**OJ1081D05.4, Transmembrane 9 superfamily member in Oryza sativa [A3AFW3]**

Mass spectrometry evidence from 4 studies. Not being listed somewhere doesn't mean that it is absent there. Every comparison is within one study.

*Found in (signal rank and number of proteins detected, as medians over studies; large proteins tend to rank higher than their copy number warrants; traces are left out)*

leaf: rank 800 of 7700 (2 studies, 780 to 820)
seed: rank 1700 of 6000 (1 study)
cultured cells: rank 1100 of 1900 (1 study)
seedling: rank 2000 of 4200 (1 study)

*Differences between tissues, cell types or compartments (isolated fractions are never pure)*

Oryza sativa; seed vs leaf: 2.3-fold lower (n=3)